Title: LOC100792812, Tryptophan synthase in Glycine max

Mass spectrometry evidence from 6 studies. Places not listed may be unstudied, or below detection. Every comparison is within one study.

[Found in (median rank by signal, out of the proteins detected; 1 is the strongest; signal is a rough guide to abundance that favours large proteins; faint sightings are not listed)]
seed — no. 1400 of 3500 (1 study)
leaf — no. 1600 of 4500 (2 studies, 1300 to 1800)
alternative protein food — no. 1700 of 4300 (1 study)
root — no. 2300 of 5500 (1 study)
radicle — no. 2000 of 3100 (1 study)